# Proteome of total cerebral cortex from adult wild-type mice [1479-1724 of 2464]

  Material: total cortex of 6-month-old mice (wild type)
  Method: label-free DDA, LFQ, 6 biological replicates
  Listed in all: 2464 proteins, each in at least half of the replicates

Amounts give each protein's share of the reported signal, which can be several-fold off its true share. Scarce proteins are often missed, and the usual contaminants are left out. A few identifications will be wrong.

  Tiprl TIP41-like protein [Q8BH58]	50 ppm
  Fermt2 Fermitin family homolog 2 [Q8CIB5]	50 ppm
  Asah1 Acid ceramidase [Q9WV54]	50 ppm
  Sf3b1 Splicing factor 3B subunit 1 [Q99NB9]	50 ppm
  Kars1 Lysine--tRNA ligase [Q99MN1]	50 ppm
  Dtna Dystrobrevin alpha [Q9D2N4]	50 ppm
  Ociad2 OCIA domain-containing protein 2 [Q9D8W7]	50 ppm
  Dip2b Disco-interacting protein 2 homolog B [Q3UH60]	50 ppm
  Ewsr1 RNA-binding protein EWS [Q61545]	50 ppm
  Enpp6 Glycerophosphocholine cholinephosphodiesterase ENPP6 [Q8BGN3]	50 ppm
  Kif5b Kinesin-1 heavy chain [Q61768]	50 ppm
  Kctd12 BTB/POZ domain-containing protein KCTD12 [Q6WVG3]	50 ppm
  Safb Scaffold attachment factor B1 [D3YXK2]	49 ppm
  Anp32e Acidic leucine-rich nuclear phosphoprotein 32 family member E [P97822]	49 ppm
  Hsd17b4 Peroxisomal multifunctional enzyme type 2 [P51660]	49 ppm
  Nckipsd NCK-interacting protein with SH3 domain [Q9ESJ4]	49 ppm
  Stxbp5 Syntaxin-binding protein 5 [Q8K400]	49 ppm
  Tmx3 Protein disulfide-isomerase TMX3 [Q8BXZ1]	49 ppm
  Cavin1 Caveolae-associated protein 1 [O54724]	49 ppm, found in 5 of 6
  Emd Emerin [O08579]	49 ppm
  Tmsb10 Thymosin beta-10 [Q6ZWY8]	49 ppm, found in 3 of 6
  Eif3j1/Eif3j2 Eukaryotic translation initiation factor 3 subunit J-A [Q3UGC7]	49 ppm
  Numbl Numb-like protein [O08919]	49 ppm
  Dlgap4 Disks large-associated protein 4 [B1AZP2]	49 ppm
  Snx27 Sorting nexin-27 [Q3UHD6]	49 ppm
  Abhd6 Monoacylglycerol lipase ABHD6 [Q8R2Y0]	49 ppm
  Trio Triple functional domain protein [Q0KL02]	48 ppm
  Farp1 FERM, ARHGEF and pleckstrin domain-containing protein 1 [F8VPU2]	48 ppm, found in 5 of 6
  Grm5 Metabotropic glutamate receptor 5 [Q3UVX5]	48 ppm
  Anxa2 Annexin A2 [P07356]	48 ppm
  Arglu1 Arginine and glutamate-rich protein 1 [Q3UL36]	48 ppm, found in 3 of 6
  Nudt21 Cleavage and polyadenylation specificity factor subunit 5 [Q9CQF3]	48 ppm
  Ptges2 Prostaglandin E synthase 2 [Q8BWM0]	48 ppm
  Slc12a2 Solute carrier family 12 member 2 [P55012]	48 ppm
  Hnrnpf Heterogeneous nuclear ribonucleoprotein F [Q9Z2X1]	48 ppm
  Scai Protein SCAI [Q8C8N2]	48 ppm
  Grin1 Glutamate receptor ionotropic, NMDA 1 [P35438]	48 ppm
  Uggt1 UDP-glucose:glycoprotein glucosyltransferase 1 [Q6P5E4]	48 ppm
  Cpne4 Copine-4 [Q8BLR2]	47 ppm
  Nt5dc3 5'-nucleotidase domain-containing protein 3 [Q3UHB1]	47 ppm
  Inpp4a Inositol polyphosphate-4-phosphatase type I A [Q9EPW0]	47 ppm
  Nisch Nischarin [Q80TM9]	47 ppm
  Epn2 Epsin-2 [Q8CHU3]	47 ppm
  Mpp1 55 kDa erythrocyte membrane protein [P70290]	47 ppm
  Uba5 Ubiquitin-like modifier-activating enzyme 5 [Q8VE47]	47 ppm
  Adsl Adenylosuccinate lyase [P54822]	47 ppm
  Rab3b Ras-related protein Rab-3B [Q9CZT8]	47 ppm
  Pak3 Serine/threonine-protein kinase PAK 3 [Q61036]	47 ppm
  Pcp4l1 Purkinje cell protein 4-like protein 1 [Q6W8Q3]	47 ppm
  Fkbp8 Peptidyl-prolyl cis-trans isomerase FKBP8 [O35465]	47 ppm
  Rps21 Small ribosomal subunit protein eS21 [Q9CQR2]	47 ppm
  Xpo7 Exportin-7 [Q9EPK7]	47 ppm
  Prxl2b Prostamide/prostaglandin F synthase [Q9DB60]	47 ppm
  Itgav Integrin alpha-V [P43406]	47 ppm
  Rps10 Small ribosomal subunit protein eS10 [P63325]	46 ppm
  Kcna2 Potassium voltage-gated channel subfamily A member 2 [P63141]	46 ppm
  Serpina3k Serine protease inhibitor A3K [P07759]	46 ppm, found in 5 of 6
  Pmm1 Phosphomannomutase 1 [O35621]	46 ppm
  Fah Fumarylacetoacetase [P35505]	46 ppm
  Rars1 Arginine--tRNA ligase, cytoplasmic [Q9D0I9]	46 ppm
  Comt Catechol O-methyltransferase [O88587]	46 ppm
  Rps28 Small ribosomal subunit protein eS28 [P62858]	46 ppm, found in 5 of 6
  Rab8b Ras-related protein Rab-8B [P61028]	46 ppm
  Sccpdh Saccharopine dehydrogenase-like oxidoreductase [Q8R127]	46 ppm
  Api5 Apoptosis inhibitor 5 [O35841]	46 ppm
  Rcc1 Regulator of chromosome condensation [Q8VE37]	46 ppm, found in 5 of 6
  Tbca Tubulin-specific chaperone A [P48428]	46 ppm
  Atp6ap1 V-type proton ATPase subunit S1 [Q9R1Q9]	46 ppm
  Cops8 COP9 signalosome complex subunit 8 [Q8VBV7]	45 ppm
  Sgtb Small glutamine-rich tetratricopeptide repeat-containing protein beta [Q8VD33]	45 ppm
  Trap1 Heat shock protein 75 kDa, mitochondrial [Q9CQN1]	45 ppm
  Plppr4 Phospholipid phosphatase-related protein type 4 [Q7TME0]	45 ppm
  Ube2k Ubiquitin-conjugating enzyme E2 K [P61087]	45 ppm
  Aldh1b1 Aldehyde dehydrogenase X, mitochondrial [Q9CZS1]	45 ppm
  Fahd1 Oxaloacetate tautomerase FAHD1, mitochondrial [Q8R0F8]	45 ppm
  Hint3 Adenosine 5'-monophosphoramidase HINT3 [Q9CPS6]	45 ppm
  Stk24/Stk26 Serine/threonine-protein kinase 24 [Q99KH8]	45 ppm
  Necab2 N-terminal EF-hand calcium-binding protein 2 [Q91ZP9]	45 ppm
  Gorasp2 Golgi reassembly-stacking protein 2 [Q99JX3]	45 ppm
  Fam169a Soluble lamin-associated protein of 75 kDa [Q5XG69]	45 ppm
  Rab6b Ras-related protein Rab-6B [P61294]	45 ppm, found in 5 of 6
  Arsb Arylsulfatase B [P50429]	45 ppm
  Rabep1 Rab GTPase-binding effector protein 1 [O35551]	44 ppm
  Atp6v1g1 V-type proton ATPase subunit G 1 [Q9CR51]	44 ppm, found in 5 of 6
  Cpne5 Copine-5 [Q8JZW4]	44 ppm
  Bag5 BAG family molecular chaperone regulator 5 [Q8CI32]	44 ppm
  Rhot1 Mitochondrial Rho GTPase 1 [Q8BG51]	44 ppm
  Grk2 Beta-adrenergic receptor kinase 1 [Q99MK8]	44 ppm
  Hip1r Huntingtin-interacting protein 1-related protein [Q9JKY5]	44 ppm
  Vta1 Vacuolar protein sorting-associated protein VTA1 homolog [Q9CR26]	44 ppm
  Itgb1 Integrin beta-1 [P09055]	44 ppm
  Hgs Hepatocyte growth factor-regulated tyrosine kinase substrate [Q99LI8]	44 ppm
  Psmd12 26S proteasome non-ATPase regulatory subunit 12 [Q9D8W5]	43 ppm
  Micos10 MICOS complex subunit Mic10 [Q7TNS2]	43 ppm, found in 5 of 6
  Cntfr Ciliary neurotrophic factor receptor subunit alpha [O88507]	43 ppm
  Tbc1d10b TBC1 domain family member 10B [Q8BHL3]	43 ppm
  Srsf3 Serine/arginine-rich splicing factor 3 [P84104]	43 ppm
  Gnb4 Guanine nucleotide-binding protein subunit beta-4 [P29387]	43 ppm
  Rpl29 Large ribosomal subunit protein eL29 [P47915]	43 ppm, found in 5 of 6
  Rab3gap1 Rab3 GTPase-activating protein catalytic subunit [Q80UJ7]	43 ppm
  Atad1 Outer mitochondrial transmembrane helix translocase [Q9D5T0]	43 ppm, found in 5 of 6
  Rnmt mRNA cap guanine-N(7) methyltransferase [Q9D0L8]	43 ppm
  Shisa7 Protein shisa-7 [Q8C3Q5]	43 ppm
  Tomm5 Mitochondrial import receptor subunit TOM5 homolog [B1AXP6]	43 ppm, found in 5 of 6
  Tecr Very-long-chain enoyl-CoA reductase [Q9CY27]	43 ppm
  Top2b DNA topoisomerase 2-beta [Q64511]	43 ppm, found in 4 of 6
  Gspt1/Gspt2 Eukaryotic peptide chain release factor GTP-binding subunit ERF3A [Q8R050]	42 ppm
  Gps1 COP9 signalosome complex subunit 1 [Q99LD4]	42 ppm
  Acaa1a 3-ketoacyl-CoA thiolase A, peroxisomal [Q921H8]	42 ppm
  Srp68 Signal recognition particle subunit SRP68 [Q8BMA6]	42 ppm, found in 5 of 6
  Srsf4 Serine/arginine-rich splicing factor 4 [Q8VE97]	42 ppm
  Agrn Agrin [A2ASQ1]	42 ppm, found in 5 of 6
  Tpr Nucleoprotein TPR [F6ZDS4]	42 ppm
  Cnksr2 Connector enhancer of kinase suppressor of ras 2 [Q80YA9]	42 ppm
  Nudt2 Bis(5'-nucleosyl)-tetraphosphatase [asymmetrical] [P56380]	42 ppm
  Gabbr1 Gamma-aminobutyric acid type B receptor subunit 1 [Q9WV18]	42 ppm
  Adcy9 Adenylate cyclase type 9 [P51830]	42 ppm
  Mcu Calcium uniporter protein, mitochondrial [Q3UMR5]	41 ppm
  Nid2 Nidogen-2 [O88322]	41 ppm
  Btbd8 BTB/POZ domain-containing protein 8 [D3YUB6]	41 ppm
  Rps15a Small ribosomal subunit protein uS8 [P62245]	41 ppm
  Dcps m7GpppX diphosphatase [Q9DAR7]	41 ppm
  Iars1 Isoleucine--tRNA ligase, cytoplasmic [Q8BU30]	41 ppm
  Lgals1 Galectin-1 [P16045]	41 ppm
  Stxbp5l Syntaxin-binding protein 5-like [Q5DQR4]	41 ppm
  Ruvbl1 RuvB-like 1 [P60122]	41 ppm
  Kpna1 Importin subunit alpha-5 [Q60960]	41 ppm
  Ap2s1 AP-2 complex subunit sigma [P62743]	41 ppm
  Hook3 Protein Hook homolog 3 [Q8BUK6]	41 ppm
  Scamp3 Secretory carrier-associated membrane protein 3 [O35609]	41 ppm, found in 5 of 6
  Coq9 Ubiquinone biosynthesis protein COQ9, mitochondrial [Q8K1Z0]	40 ppm
  Srsf5 Serine/arginine-rich splicing factor 5 [O35326]	40 ppm
  Aldh3a2 Aldehyde dehydrogenase family 3 member A2 [P47740]	40 ppm
  Cmas N-acylneuraminate cytidylyltransferase [Q99KK2]	40 ppm, found in 4 of 6
  Ddost Dolichyl-diphosphooligosaccharide--protein glycosyltransferase 48 kDa subunit [O54734]	40 ppm
  Rpl19 Large ribosomal subunit protein eL19 [P84099]	40 ppm
  Ccdc177 Coiled-coil domain-containing protein 177 [Q3UHB8]	40 ppm
  Ly6h Lymphocyte antigen 6H [Q9WUC3]	40 ppm, found in 4 of 6
  Gucy1b1 Guanylate cyclase soluble subunit beta-1 [O54865]	40 ppm
  Tomm22 Mitochondrial import receptor subunit TOM22 homolog [Q9CPQ3]	40 ppm
  Fgg Fibrinogen gamma chain [Q8VCM7]	40 ppm
  Chordc1 Cysteine and histidine-rich domain-containing protein 1 [Q9D1P4]	40 ppm
  Tomm40 Mitochondrial import receptor subunit TOM40 homolog [Q9QYA2]	39 ppm, found in 5 of 6
  Pitpnm1 Membrane-associated phosphatidylinositol transfer protein 1 [O35954]	39 ppm
  Adprh ADP-ribosylhydrolase ARH1 [P54923]	39 ppm
  Cacnb3 Voltage-dependent L-type calcium channel subunit beta-3 [P54285]	39 ppm
  Nit2 Omega-amidase NIT2 [Q9JHW2]	39 ppm, found in 5 of 6
  Slc16a1 Monocarboxylate transporter 1 [P53986]	39 ppm
  Ptbp2 Polypyrimidine tract-binding protein 2 [Q91Z31]	39 ppm, found in 5 of 6
  Cyp46a1 Cholesterol 24-hydroxylase [Q9WVK8]	39 ppm
  Gatd1 Glutamine amidotransferase-like class 1 domain-containing protein 1 [Q8BFQ8]	39 ppm
  Cd82 CD82 antigen [P40237]	39 ppm
  Tom1 Target of Myb1 membrane trafficking protein [O88746]	39 ppm
  Timm50 Mitochondrial import inner membrane translocase subunit TIM50 [Q9D880]	39 ppm
  Btbd17 BTB/POZ domain-containing protein 17 [Q9DB72]	39 ppm
  Pcyt2 Ethanolamine-phosphate cytidylyltransferase [Q922E4]	39 ppm
  Zc2hc1a Zinc finger C2HC domain-containing protein 1A [Q8BJH1]	39 ppm
  Cacna1e Voltage-dependent R-type calcium channel subunit alpha-1E [Q61290]	39 ppm
  Sar1a Small COPII coat GTPase SAR1A [P36536]	39 ppm
  Gstz1 Maleylacetoacetate isomerase [Q9WVL0]	39 ppm
  Fubp1 Far upstream element-binding protein 1 [Q91WJ8]	38 ppm
  Them4 Acyl-coenzyme A thioesterase THEM4 [Q3UUI3]	38 ppm, found in 5 of 6
  Sf3a1 Splicing factor 3A subunit 1 [Q8K4Z5]	38 ppm
  Acadvl Very long-chain specific acyl-CoA dehydrogenase, mitochondrial [P50544]	38 ppm, found in 5 of 6
  Akap12 A-kinase anchor protein 12 [Q9WTQ5]	38 ppm
  Eif3c Eukaryotic translation initiation factor 3 subunit C [Q8R1B4]	38 ppm
  Fam98b Protein FAM98B [Q80VD1]	38 ppm
  Prpf8 Pre-mRNA-processing-splicing factor 8 [Q99PV0]	38 ppm
  Myo1d Unconventional myosin-Id [Q5SYD0]	38 ppm
  Gabbr2 Gamma-aminobutyric acid type B receptor subunit 2 [Q80T41]	38 ppm
  Map7d1 MAP7 domain-containing protein 1 [A2AJI0]	38 ppm
  Tsfm Elongation factor Ts, mitochondrial [Q9CZR8]	38 ppm
  Snx6 Sorting nexin-6 [Q6P8X1]	37 ppm
  Eif1ax/Eif1a Eukaryotic translation initiation factor 1A, X-chromosomal [Q8BMJ3]	37 ppm
  Ktn1 Kinectin [Q61595]	37 ppm
  Sorbs1 Sorbin and SH3 domain-containing protein 1 [Q62417]	37 ppm
  Sms Spermine synthase [P97355]	37 ppm
  Dctn3 Dynactin subunit 3 [Q9Z0Y1]	37 ppm
  Srm Spermidine synthase [Q64674]	37 ppm
  Txndc5 Thioredoxin domain-containing protein 5 [Q91W90]	37 ppm
  Vps45 Vacuolar protein sorting-associated protein 45 [P97390]	37 ppm
  Ctnnd1 Catenin delta-1 [P30999]	37 ppm
  Bola2 BolA-like protein 2 [Q8BGS2]	37 ppm
  Gaa Lysosomal alpha-glucosidase [P70699]	37 ppm
  Snrnp70 U1 small nuclear ribonucleoprotein 70 kDa [Q62376]	37 ppm
  Aimp1 Aminoacyl tRNA synthase complex-interacting multifunctional protein 1 [P31230]	37 ppm, found in 4 of 6
  Srpk2 SRSF protein kinase 2 [O54781]	37 ppm
  Plaa Phospholipase A-2-activating protein [P27612]	37 ppm
  Wdr48 WD repeat-containing protein 48 [Q8BH57]	37 ppm
  Paip1 Polyadenylate-binding protein-interacting protein 1 [Q8VE62]	37 ppm
  Sarnp SAP domain-containing ribonucleoprotein [Q9D1J3]	37 ppm
  Mat2b Methionine adenosyltransferase 2 subunit beta [Q99LB6]	37 ppm
  Iqsec2 IQ motif and SEC7 domain-containing protein 2 [Q5DU25]	37 ppm
  Rangap1 Ran GTPase-activating protein 1 [P46061]	37 ppm
  Dhrs1 Dehydrogenase/reductase SDR family member 1 [Q99L04]	37 ppm
  Uba3 NEDD8-activating enzyme E1 catalytic subunit [Q8C878]	37 ppm
  Gfm1 Elongation factor G, mitochondrial [Q8K0D5]	36 ppm
  Acot2 Acyl-coenzyme A thioesterase 2, mitochondrial [Q9QYR9]	36 ppm
  Lman2 Vesicular integral-membrane protein VIP36 [Q9DBH5]	36 ppm
  Rps23 Small ribosomal subunit protein uS12 [P62267]	36 ppm
  Rab11fip5 Rab11 family-interacting protein 5 [Q8R361]	36 ppm
  Fam177a1 Protein FAM177A1 [Q8BR63]	36 ppm
  Tnpo2 Transportin-2 [Q99LG2]	36 ppm
  Ephx2 Bifunctional epoxide hydrolase 2 [P34914]	36 ppm
  Psmd9 26S proteasome non-ATPase regulatory subunit 9 [Q9CR00]	36 ppm
  Cyth2 Cytohesin-2 [P63034]	36 ppm
  Slc7a5 Large neutral amino acids transporter small subunit 1 [Q9Z127]	36 ppm
  Mccc1 Methylcrotonoyl-CoA carboxylase subunit alpha, mitochondrial [Q99MR8]	36 ppm
  Slc44a1 Choline transporter-like protein 1 [Q6X893]	36 ppm
  Me2 NAD-dependent malic enzyme, mitochondrial [Q99KE1]	36 ppm
  Acyp2 Acylphosphatase-2 [P56375]	36 ppm
  Tinagl1 Tubulointerstitial nephritis antigen-like [Q99JR5]	36 ppm, found in 3 of 6
  Tmed9 Transmembrane emp24 domain-containing protein 9 [Q99KF1]	35 ppm, found in 5 of 6
  Stk39 STE20/SPS1-related proline-alanine-rich protein kinase [Q9Z1W9]	35 ppm
  Snrpd2 Small nuclear ribonucleoprotein Sm D2 [P62317]	35 ppm
  Tfam Transcription factor A, mitochondrial [P40630]	35 ppm, found in 5 of 6
  Stoml2 Stomatin-like protein 2, mitochondrial [Q99JB2]	35 ppm
  Grin2a Glutamate receptor ionotropic, NMDA 2A [P35436]	35 ppm
  Nomo1 BOS complex subunit NOMO1 [Q6GQT9]	35 ppm
  Prpsap1 Phosphoribosyl pyrophosphate synthase-associated protein 1 [Q9D0M1]	35 ppm
  Timm13 Mitochondrial import inner membrane translocase subunit Tim13 [P62075]	35 ppm
  Upf1 Regulator of nonsense transcripts 1 [Q9EPU0]	35 ppm
  Pkp4 Plakophilin-4 [Q68FH0]	35 ppm
  Srgap2 SLIT-ROBO Rho GTPase-activating protein 2 [Q91Z67]	35 ppm
  Bub3 Mitotic checkpoint protein BUB3 [Q9WVA3]	35 ppm
  Igsf21 Immunoglobulin superfamily member 21 [Q7TNR6]	35 ppm
  Snph Syntaphilin [Q80U23]	35 ppm
  Tp53bp1 TP53-binding protein 1 [P70399]	35 ppm, found in 4 of 6
  Tpm4 Tropomyosin alpha-4 chain [Q6IRU2]	34 ppm
  Nova1 RNA-binding protein Nova-1 [Q9JKN6]	34 ppm
  Anxa11 Annexin A11 [P97384]	34 ppm
  Gdpd1 Lysophospholipase D GDPD1 [Q9CRY7]	34 ppm
  Plxna1 Plexin-A1 [P70206]	34 ppm
  Eif3b Eukaryotic translation initiation factor 3 subunit B [Q8JZQ9]	34 ppm
  Snx4 Sorting nexin-4 [Q91YJ2]	34 ppm
  Cisd2 CDGSH iron-sulfur domain-containing protein 2 [Q9CQB5]	34 ppm
  Cacng8 Voltage-dependent calcium channel gamma-8 subunit [Q8VHW2]	34 ppm
  Ipo7 Importin-7 [Q9EPL8]	34 ppm
  Chd4 Chromodomain-helicase-DNA-binding protein 4 [Q6PDQ2]	34 ppm, found in 4 of 6
  Rab4b Ras-related protein Rab-4B [Q91ZR1]	34 ppm
  Crtc1 CREB-regulated transcription coactivator 1 [Q68ED7]	34 ppm, found in 5 of 6
  Adam11 Disintegrin and metalloproteinase domain-containing protein 11 [Q9R1V4]	34 ppm, found in 5 of 6
  Pde10a cAMP and cAMP-inhibited cGMP 3',5'-cyclic phosphodiesterase 10A [Q8CA95]	34 ppm
  Nedd8 Ubiquitin-like protein NEDD8 [P29595]	34 ppm, found in 4 of 6
  Prune1 Exopolyphosphatase PRUNE1 [Q8BIW1]	34 ppm
  Ide Insulin-degrading enzyme [Q9JHR7]	34 ppm